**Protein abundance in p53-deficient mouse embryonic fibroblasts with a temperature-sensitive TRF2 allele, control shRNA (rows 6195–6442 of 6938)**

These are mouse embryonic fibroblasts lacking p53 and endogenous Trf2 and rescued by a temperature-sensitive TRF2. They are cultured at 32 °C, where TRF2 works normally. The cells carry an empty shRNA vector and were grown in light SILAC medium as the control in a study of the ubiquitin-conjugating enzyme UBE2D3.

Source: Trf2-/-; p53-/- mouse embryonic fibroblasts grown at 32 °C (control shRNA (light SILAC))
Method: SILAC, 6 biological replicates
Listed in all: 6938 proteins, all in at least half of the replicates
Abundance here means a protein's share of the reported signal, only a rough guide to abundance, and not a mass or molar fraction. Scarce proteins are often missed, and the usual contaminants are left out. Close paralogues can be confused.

6195. Pop5 (Ribonuclease P/MRP protein subunit POP5): 0.89 ppm
6196. Ranbp17 (Ran-binding protein 17): 0.89 ppm, seen in 4 of 6
6197. Wdtc1 (WD and tetratricopeptide repeats protein 1): 0.89 ppm
6198. Lmbrd2 (G-protein coupled receptor-associated protein LMBRD2): 0.88 ppm
6199. Znf800 (Zinc finger protein 800): 0.88 ppm
6200. Fam98c (Family with sequence similarity 98, member C): 0.88 ppm, seen in 4 of 6
6201. Mthfs (5-formyltetrahydrofolate cyclo-ligase): 0.88 ppm, seen in 4 of 6
6202. Pdss1 (All trans-polyprenyl-diphosphate synthase PDSS1): 0.88 ppm, seen in 3 of 6
6203. Rilpl2 (RILP-like protein 2): 0.88 ppm, seen in 5 of 6
6204. Tsr3 (18S rRNA aminocarboxypropyltransferase): 0.88 ppm
6205. Mettl18 (Histidine protein methyltransferase 1 homolog): 0.88 ppm, seen in 3 of 6
6206. Qsox2 (Sulfhydryl oxidase 2): 0.88 ppm, seen in 4 of 6
6207. Phc3 (Polyhomeotic-like protein 3): 0.88 ppm, seen in 4 of 6
6208. Slc29a2 (Equilibrative nucleoside transporter 2): 0.87 ppm, seen in 5 of 6
6209. Rnf34 (E3 ubiquitin-protein ligase RNF34): 0.87 ppm, seen in 5 of 6
6210. Ogg1 (N-glycosylase/DNA lyase): 0.87 ppm, seen in 5 of 6
6211. Bok (Bcl-2-related ovarian killer protein): 0.87 ppm, seen in 4 of 6
6212. Atpaf1 (ATP synthase mitochondrial F1 complex assembly factor 1): 0.87 ppm, seen in 4 of 6
6213. Fam169a (Soluble lamin-associated protein of 75 kDa): 0.87 ppm, seen in 4 of 6
6214. Lyst (Lysosomal-trafficking regulator): 0.87 ppm, seen in 3 of 6
6215. Sppl3 (Signal peptide peptidase-like 3): 0.87 ppm, seen in 3 of 6
6216. Pla2g12a (Group XIIA secretory phospholipase A2): 0.87 ppm
6217. Ifi35 (Interferon-induced 35 kDa protein homolog): 0.86 ppm, seen in 3 of 6
6218. Msantd2 (Myb/SANT-like DNA-binding domain-containing protein 2): 0.86 ppm
6219. Zc3h8 (Zinc finger CCCH domain-containing protein 8): 0.86 ppm, seen in 5 of 6
6220. Rlf (Rearranged L-myc fusion sequence): 0.86 ppm, seen in 4 of 6
6221. Pnpla2 (Patatin-like phospholipase domain-containing protein 2): 0.86 ppm, seen in 4 of 6
6222. Ndufaf3 (NADH dehydrogenase [ubiquinone] 1 alpha subcomplex assembly factor 3): 0.86 ppm
6223. Cabin1 (Calcineurin-binding protein cabin-1): 0.86 ppm
6224. Dnajc16 (DnaJ homolog subfamily C member 16): 0.86 ppm, seen in 5 of 6
6225. Znf787 (Zinc finger protein 787): 0.86 ppm
6226. Mcrs1 (Microspherule protein 1): 0.86 ppm, seen in 5 of 6
6227. Nova2 (RNA-binding protein Nova-2): 0.85 ppm, seen in 4 of 6
6228. Ttyh3 (Protein tweety homolog 3): 0.85 ppm, seen in 4 of 6
6229. Zfp512b (Zinc finger protein 512B): 0.84 ppm
6230. Nat9 (Alpha/beta-tubulin-N-acetyltransferase 9): 0.84 ppm, seen in 4 of 6
6231. Cibar1 (CBY1-interacting BAR domain-containing protein 1): 0.84 ppm, seen in 3 of 6
6232. Enpp2 (Autotaxin): 0.84 ppm, seen in 4 of 6
6233. Slc4a2 (Anion exchange protein 2): 0.84 ppm, seen in 4 of 6
6234. Ino80c (INO80 complex subunit C): 0.84 ppm, seen in 5 of 6
6235. Uvssa (UV-stimulated scaffold protein A): 0.84 ppm
6236. Atr (Serine/threonine-protein kinase ATR): 0.84 ppm
6237. Peg12 (FRAT3): 0.84 ppm, seen in 4 of 6
6238. Rnpc3 (RNA-binding region-containing protein 3): 0.84 ppm, seen in 5 of 6
6239. Inpp5a (Inositol polyphosphate-5-phosphatase A): 0.84 ppm, seen in 4 of 6
6240. Phlda3 (Pleckstrin homology-like domain family A member 3): 0.84 ppm, seen in 4 of 6
6241. Ankrd40 (Ankyrin repeat domain-containing protein 40): 0.83 ppm
6242. Efcab14 (EF-hand calcium-binding domain-containing protein 14): 0.83 ppm, seen in 4 of 6
6243. Fnip1 (Folliculin-interacting protein 1): 0.83 ppm, seen in 5 of 6
6244. Bicc1 (Protein bicaudal C homolog 1): 0.83 ppm, seen in 3 of 6
6245. Tpst1 (Protein-tyrosine sulfotransferase 1): 0.83 ppm, seen in 4 of 6
6246. Cox11 (Cytochrome c oxidase assembly protein COX11, mitochondrial): 0.83 ppm, seen in 4 of 6
6247. Chek2 (Serine/threonine-protein kinase Chk2): 0.83 ppm, seen in 4 of 6
6248. Dhx34 (Probable ATP-dependent RNA helicase DHX34): 0.82 ppm, seen in 5 of 6
6249. Amz2 (Archaemetzincin-2): 0.82 ppm
6250. Rrn3 (RNA polymerase I-specific transcription initiation factor RRN3): 0.82 ppm, seen in 3 of 6
6251. Elf1 (ETS-related transcription factor Elf-1): 0.82 ppm, seen in 3 of 6
6252. Wdr73 (Integrator complex assembly factor WDR73): 0.82 ppm, seen in 5 of 6
6253. Dzip3 (E3 ubiquitin-protein ligase DZIP3): 0.82 ppm, seen in 4 of 6
6254. Klf16 (Krueppel-like factor 16): 0.82 ppm, seen in 4 of 6
6255. Dtnb (Dystrobrevin beta): 0.81 ppm, seen in 4 of 6
6256. Tpd52 (Tumor protein D52): 0.81 ppm, seen in 4 of 6
6257. Mettl15 (12S rRNA N(4)-cytidine methyltransferase METTL15): 0.81 ppm, seen in 5 of 6
6258. Dnajc15 (DnaJ homolog subfamily C member 15): 0.81 ppm, seen in 3 of 6
6259. Baz2b (Bromodomain adjacent to zinc finger domain protein 2B): 0.81 ppm, seen in 3 of 6
6260. Rbfa (Putative ribosome-binding factor A, mitochondrial): 0.81 ppm, seen in 5 of 6
6261. Sgcd (Delta-sarcoglycan): 0.81 ppm, seen in 5 of 6
6262. Ubn2 (Ubinuclein-2): 0.81 ppm, seen in 3 of 6
6263. Zdhhc3 (Palmitoyltransferase ZDHHC3): 0.81 ppm, seen in 4 of 6
6264. Cfap410 (Cilia- and flagella-associated protein 410): 0.8 ppm
6265. Nckipsd (NCK-interacting protein with SH3 domain): 0.8 ppm, seen in 4 of 6
6266. Tbrg1 (Transforming growth factor beta regulator 1): 0.8 ppm, seen in 3 of 6
6267. 1600014C10Rik (Protein C19orf12 homolog): 0.8 ppm, seen in 3 of 6
6268. Ankrd49 (Ankyrin repeat domain-containing protein 49): 0.8 ppm
6269. Tnfaip3 (Tumor necrosis factor alpha-induced protein 3): 0.8 ppm, seen in 4 of 6
6270. Dennd6a (Protein DENND6A): 0.8 ppm, seen in 3 of 6
6271. Faap100 (Fanconi anemia core complex-associated protein 100): 0.8 ppm
6272. Prkag2 (5'-AMP-activated protein kinase subunit gamma-2): 0.79 ppm
6273. Stbd1 (Starch-binding domain-containing protein 1): 0.79 ppm, seen in 4 of 6
6274. Tmed3 (Transmembrane emp24 domain-containing protein 3): 0.79 ppm, seen in 5 of 6
6275. Pias1 (E3 SUMO-protein ligase PIAS1): 0.79 ppm, seen in 5 of 6
6276. Ammecr1l (AMMECR1-like protein): 0.79 ppm, seen in 3 of 6
6277. Med13l (Mediator of RNA polymerase II transcription subunit 13-like): 0.79 ppm, seen in 4 of 6
6278. Atp2b4 (Plasma membrane calcium-transporting ATPase 4): 0.79 ppm, seen in 5 of 6
6279. Galc (Galactocerebrosidase): 0.79 ppm, seen in 4 of 6
6280. Brd9 (Bromodomain-containing protein 9): 0.79 ppm, seen in 5 of 6
6281. Secisbp2 (Selenocysteine insertion sequence-binding protein 2): 0.79 ppm, seen in 5 of 6
6282. Dhx35 (Probable ATP-dependent RNA helicase DHX35): 0.79 ppm, seen in 5 of 6
6283. Tmem160 (Transmembrane protein 160): 0.78 ppm, seen in 4 of 6
6284. Herpud1 (Homocysteine-responsive endoplasmic reticulum-resident ubiquitin-like domain member 1 protein): 0.78 ppm
6285. Cdk18 (Cyclin-dependent kinase 18): 0.78 ppm, seen in 4 of 6
6286. Nek8 (Serine/threonine-protein kinase Nek8): 0.78 ppm, seen in 3 of 6
6287. Rtkn2 (Rhotekin-2): 0.78 ppm, seen in 5 of 6
6288. Kiaa0319l (Dyslexia-associated protein KIAA0319-like protein): 0.78 ppm, seen in 3 of 6
6289. Galnt3 (Polypeptide N-acetylgalactosaminyltransferase 3): 0.78 ppm, seen in 3 of 6
6290. Slc19a2 (Thiamine transporter 1): 0.78 ppm, seen in 5 of 6
6291. Polr3k (DNA-directed RNA polymerase III subunit RPC10): 0.78 ppm, seen in 4 of 6
6292. Pkig (cAMP-dependent protein kinase inhibitor gamma): 0.77 ppm, seen in 3 of 6
6293. Fbxl6 (F-box/LRR-repeat protein 6): 0.77 ppm, seen in 4 of 6
6294. Tlcd1 (TLC domain-containing protein 1): 0.77 ppm, seen in 3 of 6
6295. Akap7 (A-kinase anchor protein 7 isoform gamma): 0.77 ppm, seen in 4 of 6
6296. Bach1 (Transcription regulator protein BACH1): 0.77 ppm
6297. Usp22 (Ubiquitin carboxyl-terminal hydrolase 22): 0.77 ppm, seen in 5 of 6
6298. Ift52 (Intraflagellar transport protein 52 homolog): 0.77 ppm, seen in 5 of 6
6299. Tmem184c (Transmembrane protein 184C): 0.77 ppm, seen in 5 of 6
6300. Mthfd2l (Bifunctional methylenetetrahydrofolate dehydrogenase/cyclohydrolase 2, mitochondrial): 0.77 ppm, seen in 4 of 6
6301. Tfb2m (Dimethyladenosine transferase 2, mitochondrial): 0.76 ppm, seen in 4 of 6
6302. Dynlt2b (Dynein light chain Tctex-type protein 2B): 0.76 ppm, seen in 3 of 6
6303. Fibp (Acidic fibroblast growth factor intracellular-binding protein): 0.76 ppm, seen in 3 of 6
6304. Prmt6 (Protein arginine N-methyltransferase 6): 0.75 ppm, seen in 4 of 6
6305. Adat1 (tRNA-specific adenosine deaminase 1): 0.75 ppm, seen in 5 of 6
6306. Mapk7 (Mitogen-activated protein kinase 7): 0.75 ppm, seen in 5 of 6
6307. Aqp5 (Aquaporin-5): 0.75 ppm, seen in 3 of 6
6308. B4galnt1 (Beta-1,4 N-acetylgalactosaminyltransferase 1): 0.75 ppm, seen in 5 of 6
6309. Wasf3 (Actin-binding protein WASF3): 0.75 ppm, seen in 4 of 6
6310. Ttc8 (Tetratricopeptide repeat protein 8): 0.75 ppm, seen in 4 of 6
6311. Midn (Midnolin): 0.75 ppm, seen in 4 of 6
6312. Mrpl42 (Large ribosomal subunit protein mL42): 0.74 ppm, seen in 3 of 6
6313. Q8VE95 (UPF0598 protein C8orf82 homolog): 0.74 ppm, seen in 3 of 6
6314. Snx21 (Sorting nexin-21): 0.74 ppm, seen in 5 of 6
6315. Sts (Steryl-sulfatase): 0.74 ppm, seen in 4 of 6
6316. Pdk2 ([Pyruvate dehydrogenase (acetyl-transferring)] kinase isozyme 2, mitochondrial): 0.74 ppm, seen in 3 of 6
6317. Ifi204 (Interferon-activable protein 204): 0.74 ppm
6318. Tmod2 (Tropomodulin-2): 0.74 ppm, seen in 4 of 6
6319. Tcp11l2 (T-complex protein 11-like protein 2): 0.74 ppm, seen in 4 of 6
6320. Patz1 (POZ (BTB) and AT hook-containing zinc finger 1): 0.74 ppm
6321. Q3TTL0 (Uncharacterized protein C3orf38 homolog): 0.74 ppm, seen in 4 of 6
6322. Gm55359 (Predicted gene, 55359): 0.73 ppm, seen in 3 of 6
6323. Map4k3 (Mitogen-activated protein kinase kinase kinase kinase 3): 0.73 ppm, seen in 5 of 6
6324. Tnks (Poly [ADP-ribose] polymerase tankyrase-1): 0.73 ppm, seen in 4 of 6
6325. Znf143 (Zinc finger protein 143): 0.73 ppm, seen in 4 of 6
6326. Znf385a (Zinc finger protein 385A): 0.73 ppm, seen in 5 of 6
6327. Chid1 (Chitinase domain-containing protein 1): 0.73 ppm, seen in 4 of 6
6328. Alg9 (Alpha-1,2-mannosyltransferase ALG9): 0.73 ppm, seen in 3 of 6
6329. Akt3 (RAC-gamma serine/threonine-protein kinase): 0.73 ppm, seen in 5 of 6
6330. Mms22l (Protein MMS22-like): 0.73 ppm
6331. Znhit3 (Zinc finger HIT domain-containing protein 3): 0.73 ppm, seen in 4 of 6
6332. Plekhm2 (Pleckstrin homology domain-containing family M member 2): 0.73 ppm
6333. Snta1 (Alpha-1-syntrophin): 0.73 ppm, seen in 4 of 6
6334. Hoxc10 (Homeobox protein Hox-C10): 0.73 ppm
6335. Rabl2 (Rab-like protein 2A): 0.73 ppm
6336. Kifc5b (Kinesin-like protein): 0.73 ppm, seen in 4 of 6
6337. Dgkz (Diacylglycerol kinase zeta): 0.73 ppm, seen in 3 of 6
6338. Hid1 (Protein HID1): 0.72 ppm, seen in 5 of 6
6339. Crybg3 (Beta-gamma crystallin domain containing 3): 0.72 ppm, seen in 3 of 6
6340. Ctnnal1 (Alpha-catulin): 0.72 ppm
6341. Sytl2 (Synaptotagmin-like protein 2): 0.72 ppm, seen in 4 of 6
6342. Ddx59 (Probable ATP-dependent RNA helicase DDX59): 0.72 ppm, seen in 4 of 6
6343. Erf (ETS domain-containing transcription factor ERF): 0.72 ppm, seen in 3 of 6
6344. Mtrr (Methionine synthase reductase): 0.72 ppm
6345. Crtc2 (CREB-regulated transcription coactivator 2): 0.72 ppm, seen in 4 of 6
6346. Ifrd2 (Interferon-related developmental regulator 2): 0.72 ppm, seen in 4 of 6
6347. Tsen15 (tRNA-splicing endonuclease subunit Sen15): 0.72 ppm, seen in 3 of 6
6348. Tinagl1 (Tubulointerstitial nephritis antigen-like): 0.72 ppm, seen in 5 of 6
6349. Tcf7l2 (Transcription factor 7 like 2, T cell specific, HMG box): 0.71 ppm, seen in 4 of 6
6350. Zfand3 (AN1-type zinc finger protein 3): 0.71 ppm, seen in 4 of 6
6351. Gm20441 (glutathione transferase): 0.71 ppm, seen in 4 of 6
6352. Arhgap24 (Rho GTPase-activating protein 24): 0.71 ppm, seen in 4 of 6
6353. Borcs6 (BLOC-1-related complex subunit 6): 0.71 ppm, seen in 5 of 6
6354. Mb21d2 (Nucleotidyltransferase MB21D2): 0.71 ppm, seen in 5 of 6
6355. Clmp (CXADR-like membrane protein): 0.71 ppm, seen in 4 of 6
6356. Cthrc1 (Collagen triple helix repeat-containing protein 1): 0.71 ppm, seen in 4 of 6
6357. Ptdss1 (Phosphatidylserine synthase 1): 0.71 ppm, seen in 4 of 6
6358. Mgat4b (Alpha-1,3-mannosyl-glycoprotein 4-beta-N-acetylglucosaminyltransferase B): 0.71 ppm, seen in 3 of 6
6359. Map3k3 (Mitogen-activated protein kinase kinase kinase 3): 0.71 ppm, seen in 4 of 6
6360. Abhd4 ((Lyso)-N-acylphosphatidylethanolamine lipase): 0.71 ppm, seen in 4 of 6
6361. Ap1ar (AP1AR): 0.71 ppm, seen in 5 of 6
6362. Mageh1 (Melanoma-associated antigen H1): 0.71 ppm, seen in 5 of 6
6363. Frk (Tyrosine-protein kinase FRK): 0.7 ppm, seen in 5 of 6
6364. Fchsd1 (F-BAR and double SH3 domains protein 1): 0.7 ppm, seen in 5 of 6
6365. Dpcd (Protein DPCD): 0.7 ppm
6366. Relb (Transcription factor RelB): 0.7 ppm, seen in 5 of 6
6367. Gmeb2 (Glucocorticoid modulatory element-binding protein 2): 0.7 ppm, seen in 5 of 6
6368. Reep4 (Receptor expression-enhancing protein 4): 0.7 ppm, seen in 5 of 6
6369. Obi1 (ORC ubiquitin ligase 1): 0.7 ppm, seen in 3 of 6
6370. FRRS1 (Ferric-chelate reductase 1): 0.7 ppm, seen in 5 of 6
6371. Znf280d (Zinc finger protein 280D): 0.69 ppm, seen in 5 of 6
6372. Pyroxd1 (Pyridine nucleotide-disulfide oxidoreductase domain-containing protein 1): 0.69 ppm, seen in 5 of 6
6373. Rab6b (Ras-related protein Rab-6B): 0.69 ppm, seen in 4 of 6
6374. Clstn1 (Calsyntenin-1): 0.69 ppm, seen in 3 of 6
6375. Dock6 (Dedicator of cytokinesis protein 6): 0.69 ppm, seen in 4 of 6
6376. Rttn (Rotatin): 0.69 ppm, seen in 4 of 6
6377. Spryd3 (SPRY domain containing 3): 0.68 ppm, seen in 5 of 6
6378. Ptprj (Receptor-type tyrosine-protein phosphatase eta): 0.68 ppm, seen in 4 of 6
6379. Mast2 (Microtubule-associated serine/threonine-protein kinase 2): 0.68 ppm, seen in 3 of 6
6380. Chka (Choline kinase alpha): 0.68 ppm, seen in 5 of 6
6381. Syk (Tyrosine-protein kinase SYK): 0.68 ppm, seen in 4 of 6
6382. Atad2b (ATPase family, AAA domain containing 2B): 0.68 ppm, seen in 5 of 6
6383. Ferry3 (FERRY endosomal RAB5 effector complex subunit 3): 0.68 ppm, seen in 4 of 6
6384. Usp28 (Ubiquitin carboxyl-terminal hydrolase 28): 0.68 ppm, seen in 4 of 6
6385. Col18a1 (Collagen alpha-1(XVIII) chain): 0.68 ppm, seen in 5 of 6
6386. Arsk (Arylsulfatase K): 0.68 ppm, seen in 4 of 6
6387. Acap3 (Arf-GAP with coiled-coil, ANK repeat and PH domain-containing protein): 0.68 ppm, seen in 4 of 6
6388. Pptc7 (Protein phosphatase PTC7 homolog): 0.67 ppm
6389. Lmo4 (LIM domain transcription factor LMO4): 0.67 ppm, seen in 5 of 6
6390. Acot1 (Acyl-coenzyme A thioesterase 1): 0.67 ppm, seen in 3 of 6
6391. Stx3 (Syntaxin-3): 0.67 ppm, seen in 4 of 6
6392. Adgrg2 (Adhesion G-protein coupled receptor G2): 0.66 ppm, seen in 5 of 6
6393. Dgcr6 (Protein DGCR6): 0.66 ppm, seen in 5 of 6
6394. Ap4m1 (AP-4 complex subunit mu-1): 0.66 ppm, seen in 3 of 6
6395. Gtf3c6 (General transcription factor 3C polypeptide 6): 0.66 ppm, seen in 4 of 6
6396. Tmem9b (Transmembrane protein 9B): 0.66 ppm, seen in 4 of 6
6397. Kansl3 (KAT8 regulatory NSL complex subunit 3): 0.66 ppm, seen in 4 of 6
6398. Foxc1 (Forkhead box protein C1): 0.66 ppm, seen in 4 of 6
6399. Xpa (DNA repair protein complementing XP-A cells homolog): 0.65 ppm, seen in 4 of 6
6400. Kansl2 (KAT8 regulatory NSL complex subunit 2): 0.65 ppm, seen in 3 of 6
6401. Tsc22d3 (TSC22 domain family protein 3): 0.65 ppm, seen in 5 of 6
6402. Rad51c (DNA repair protein RAD51 homolog 3): 0.65 ppm, seen in 4 of 6
6403. Foxo3 (Forkhead box protein O3): 0.65 ppm
6404. Psmc3ip (Homologous-pairing protein 2 homolog): 0.65 ppm, seen in 3 of 6
6405. Cdan1 (Codanin-1): 0.65 ppm, seen in 4 of 6
6406. Sirt6 (NAD-dependent protein deacylase sirtuin-6): 0.65 ppm, seen in 3 of 6
6407. Poc1a (POC1 centriolar protein homolog A): 0.64 ppm, seen in 4 of 6
6408. Psca (Prostate stem cell antigen): 0.64 ppm, seen in 4 of 6
6409. Sergef (Secretion-regulating guanine nucleotide exchange factor): 0.64 ppm, seen in 3 of 6
6410. Wwc1 (Protein KIBRA): 0.64 ppm, seen in 4 of 6
6411. Rhbdd1 (Rhomboid-related protein 4): 0.64 ppm
6412. Ccne1 (G1/S-specific cyclin-E1): 0.64 ppm, seen in 5 of 6
6413. Rnf115 (E3 ubiquitin-protein ligase RNF115): 0.64 ppm, seen in 4 of 6
6414. Brpf1 (Peregrin): 0.64 ppm, seen in 5 of 6
6415. Tbc1d32 (Protein broad-minded): 0.64 ppm, seen in 3 of 6
6416. Fam83d (Protein FAM83D): 0.64 ppm, seen in 5 of 6
6417. Cdk16 (Cyclin-dependent kinase 16): 0.64 ppm, seen in 5 of 6
6418. Prkd1 (Serine/threonine-protein kinase D1): 0.63 ppm, seen in 4 of 6
6419. Tmed8 (Protein TMED8): 0.63 ppm
6420. Ccnl2 (Cyclin-L2): 0.63 ppm, seen in 3 of 6
6421. Bmpr2 (Bone morphogenetic protein receptor type-2): 0.63 ppm, seen in 3 of 6
6422. Mtif3 (Translation initiation factor IF-3, mitochondrial): 0.63 ppm, seen in 4 of 6
6423. Ero1b (ERO1-like protein beta): 0.63 ppm, seen in 4 of 6
6424. Spty2d1 (Protein SPT2 homolog): 0.63 ppm, seen in 4 of 6
6425. Tmem176a (Transmembrane protein 176A): 0.63 ppm, seen in 3 of 6
6426. Nme3 (Nucleoside diphosphate kinase 3): 0.63 ppm, seen in 4 of 6
6427. Rufy3 (Protein RUFY3): 0.62 ppm, seen in 5 of 6
6428. Ankrd10 (Ankyrin repeat domain-containing protein 10): 0.62 ppm, seen in 5 of 6
6429. Snx25 (Sorting nexin-25): 0.62 ppm, seen in 4 of 6
6430. Coq5 (2-methoxy-6-polyprenyl-1,4-benzoquinol methylase, mitochondrial): 0.62 ppm, seen in 4 of 6
6431. Ndufa1 (NADH dehydrogenase [ubiquinone] 1 alpha subcomplex subunit 1): 0.62 ppm, seen in 3 of 6
6432. Slf1 (SMC5-SMC6 complex localization factor protein 1): 0.62 ppm, seen in 4 of 6
6433. Twist2/Twist1 (Twist-related protein 2): 0.62 ppm, seen in 4 of 6
6434. Sting1 (Stimulator of interferon genes protein): 0.62 ppm, seen in 4 of 6
6435. Bloc1s6 (Biogenesis of lysosome-related organelles complex 1 subunit 6): 0.62 ppm, seen in 4 of 6
6436. Fat4 (Protocadherin Fat 4): 0.62 ppm, seen in 3 of 6
6437. Tapbp (Tapasin): 0.62 ppm, seen in 4 of 6
6438. Plat (Tissue-type plasminogen activator): 0.62 ppm, seen in 3 of 6
6439. Cacnb3 (Voltage-dependent L-type calcium channel subunit beta-3): 0.62 ppm
6440. Rusf1 (RUS family member 1): 0.62 ppm, seen in 5 of 6
6441. Limk2 (LIM domain kinase 2): 0.61 ppm, seen in 4 of 6
6442. Cdt1 (DNA replication factor Cdt1): 0.61 ppm, seen in 4 of 6